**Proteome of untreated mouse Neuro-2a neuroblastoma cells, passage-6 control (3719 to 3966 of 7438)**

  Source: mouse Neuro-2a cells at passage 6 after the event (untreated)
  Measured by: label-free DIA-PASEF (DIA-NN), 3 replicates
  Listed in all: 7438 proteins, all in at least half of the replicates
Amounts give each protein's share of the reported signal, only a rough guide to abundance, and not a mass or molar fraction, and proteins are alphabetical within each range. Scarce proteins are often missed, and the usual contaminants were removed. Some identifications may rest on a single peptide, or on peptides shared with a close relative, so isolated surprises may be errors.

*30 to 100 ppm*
1110059E24Rik; 1500009L16Rik; 1700025G04Rik; Aak1; Akt1s1; Alg9; Anapc5; Ap3s1; Atf1; Atxn7l2.
B4gat1; Bccip; Bcor; Blzf1; Brms1l; Cacul1; Camk1; Camk2a; Ccdc43; Cdc16.
Cdk2; Cdk5rap2; Cdk9; Celf4; Cep250; Cfap20; Chmp3; Ciao2b; Cldnd1; Cnot8.
Commd2; Commd9; Crkl; Cstf2; Ctsl; Ctxn1; Cul4b; Dars2; Dcaf8; Dctn4.
Dctpp1; Dcun1d5/Dcun1d4; Ddx20; Degs1; Derl1; Dhx29; Dhx38; Dlgap4; Dnajc10; Dnajc17.
Dpf3; Drap1; Eaf1; Ears2; Ecpas; Ect2; Eefsec; Elac2; Elp3; Eral1.
Ess2; Etv6; Exoc1; Ext2; Fam98a; Fbxo28; Fbxo6; Fignl1; Foxk2; Fsd1l.
Gak; Gclc; Gigyf1; Gins1; Glt8d1; Gm4779; Golph3; Gpatch8; Gpx4; Grip1.
Grn; Gtf2a2; Gtf3c1; Gtf3c3; Hand2; Hcfc2; Hexim1; Hgh1; Hint3; Ice1.
Ifngr1; Igfn1; Ints14; Ints9; Itgb2/Itgb7; Kdm1b; Kmt2a; Lactb; Lancl1; Ldb1.
Lmbr1; Lmf2; Lrsam1; Mad2l1bp; Mapk9; Mbtps1; Med30; Men1; Mettl3; Mettl8.
Mgme1; Miga2; Mon2; Mospd1; Mov10; Mpg; Mrm1; Mrpl27; Mrpl32; Mrpl33.
Msmo1; Mtf2; Mtor; Myo18a; Myo5a; Nab1; Nadk2; Nck1; Ndel1; Nedd4.
Nelfb; Nme4; Nr2c2; Nsun5; Nudt3; Nusap1; Oard1; Osbp; Oxr1; P2rx7.
Parva; Pcf11; Pde12; Pdss1; Pex16; Pgm5; Pip5k1a/Pip5k1c; Pithd1; Plekhb2; Plpp1.
Pmvk; Pnkp; Pnpla8; Poc5; Pold1; Polr1f; Ppfibp2; Ppp2r5a; Ppp2r5e; Ppp4r2.
Ppp4r3b/Ppp4r3a; Prdm2; Prnp; Prune2; Psmd10; Ptprj; Rab3gap1; Rad23a; Rdh13; Reep6.
Rftn1; Rgs19; Rock2; Rpp14; Rpp25; Rprd2; Rtf1; Sdhaf2; Sdhc; Sec24c.
Selenok; Setd2; Setd7; Sfxn5; Slk; Smad4; Snap47; Snip1; Snx16; Snx27.
Spast; Spdl1; Spin1; Spry1; Srek1; Srek1ip1; Stat3; Syne3; Syt11; Tada1.
Taf1; Taf5l; Tap1; Tap2; Tasor2; Tbc1d17; Tbcc; Tenm3; Tex2; Timm10b.
Timm23; Tmem160; Tmem167a; Tmem41a; Tomm6; Tonsl; Tor1a; Tprn; Trappc6b; Trip10.
Trpm3; Tsc22d4; Tssc4; Ttc4; Ttk; Twf2; Twnk; Txndc9; Ube2d1; Ugdh.
Unc5b; Usp33; Vmn2r74; Vps37b; Vwa8; Wasf1; Wnk3; Xbp1; Xkr7; Xrn1.
Yipf3; Yrdc; Zc3hc1; Zfp217; Znf143; Znf281; Znf516; Znf830.